Title: Ubiquitin carboxyl-terminal hydrolase 19 (Usp19), Rattus norvegicus

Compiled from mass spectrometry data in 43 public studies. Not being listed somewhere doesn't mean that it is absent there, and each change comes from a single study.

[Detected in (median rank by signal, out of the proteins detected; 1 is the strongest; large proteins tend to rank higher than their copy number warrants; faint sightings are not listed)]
* heart primordium | no. 1300 of 7200 (1 study)
* primitive heart tube | no. 1400 of 7100 (1 study)
* INS-1E cells | no. 2100 of 10000 (1 study)
* neurointermediate lobe of pituitary | no. 1900 of 7400 (2 studies, 1700 to 2100)
* spermatocytes | no. 1600 of 4300 (1 study)
* lateral septum | no. 1500 of 3800 (1 study)
* spermatids | no. 1700 of 4200 (1 study)
* thymus | no. 1700 of 3800 (1 study)
* PC12 cells | no. 1500 of 2900 (2 studies, 1000 to 2000)
* Sertoli cells | no. 1900 of 4400 (1 study)
* heart | no. 2500 of 6500 (2 studies, 2200 to 2800)
* NR8383 cells | no. 2500 of 6000 (1 study)
* prostate | no. 2000 of 3900 (1 study)
* frontal cortex | no. 2700 of 6700 (1 study)
* RCS cells | no. 1900 of 3400 (1 study)
* hippocampus | no. 3000 of 8000 (3 studies, 2900 to 5200)
* left ventricle | no. 2500 of 5400 (1 study)
* astrocytes | no. 2100 of 3700 (1 study)
* cardiomyocytes | no. 2400 of 4800 (2 studies, 2400 to 2500)
* INS-1 832/13 cells | no. 2000 of 3200 (1 study)
* right atrium | no. 2700 of 5700 (1 study)
* left atrium | no. 2800 of 5600 (1 study)
* R28 cells | no. 2400 of 4200 (1 study)
* heart left ventricle | no. 2100 of 3300 (1 study)
* right ventricle | no. 2700 of 5300 (1 study)
* liver | no. 2400 of 4100 (4 studies, 1500 to 3200)
* cultured neuronal cells | no. 3100 of 6300 (1 study)
* spinal cord | no. 3400 of 6600 (3 studies, 3200 to 4200)
* INS-1 cells | no. 3000 of 5000 (1 study)
* atrial cardiomyocytes | no. 2900 of 4400 (1 study)
* submandibular gland | no. 3100 of 4700 (1 study)
* trigeminal ganglion | no. 3100 of 4800 (1 study)
* testis | no. 3500 of 5600 (1 study)
* kidney | no. 4300 of 7600 (2 studies, 3900 to 4800)
* glomerulus | no. 4200 of 6200 (1 study)
* bone marrow mesenchymal stromal cells | no. 4900 of 7300 (1 study)

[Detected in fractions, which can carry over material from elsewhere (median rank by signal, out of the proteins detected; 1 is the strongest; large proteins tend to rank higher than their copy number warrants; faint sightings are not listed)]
* L6 myoblasts, membranes | no. 1100 of 6200 (1 study)
* INS-1E cells, cytoplasm | no. 1300 of 6800 (1 study)
* INS-1E cells, membranes | no. 2300 of 9300 (1 study)

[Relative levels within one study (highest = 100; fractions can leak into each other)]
* fractions of INS-1E cells: cytoplasm 100, whole 46, membranes 36, nucleus 16

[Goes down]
* rat RCS chondrosarcoma cells | Torin1 vs untreated, wild type | 1.7-fold (n=4)
* rat RCS chondrosarcoma cells | Torin1 vs untreated, Tex264 knockout | 1.6-fold (n=4)

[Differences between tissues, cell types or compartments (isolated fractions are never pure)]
* Rattus norvegicus INS-1E cells | cytoplasm vs total lysate | 1.6-fold higher (n=3)
* Rattus norvegicus INS-1E cells | membrane fraction vs total lysate | 1.6-fold lower (n=3)
* Rattus norvegicus INS-1E cells | nucleus vs total lysate | 3-fold lower (n=3)
* Rattus norvegicus | leg muscle vs kidney | 2.5-fold higher (n=4)

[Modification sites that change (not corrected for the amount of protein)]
* S197 phosphorylation (Q6J1Y9): differentiated rat L6 myotubes | hyperosmotic stress vs untreated | 1.6-fold higher (n=3)
* S281 and/or S283 phosphorylation (Q6J1Y9): differentiated rat L6 myotubes | thapsigargin vs untreated | 1.6-fold lower (n=4)
* S281 and/or S283 phosphorylation (Q6J1Y9): differentiated rat L6 myotubes | hyperosmotic stress vs untreated | 1.8-fold higher (n=3)
* S283 phosphorylation (Q6J1Y9): kidney of Wistar rats | cyclosporine A (3 days) vs saline vehicle | 1.7-fold higher (n=4)
* S283 phosphorylation (Q6J1Y9): kidney of Wistar rats | cyclosporine A (3 weeks) vs saline vehicle | 1.4-fold higher (n=4)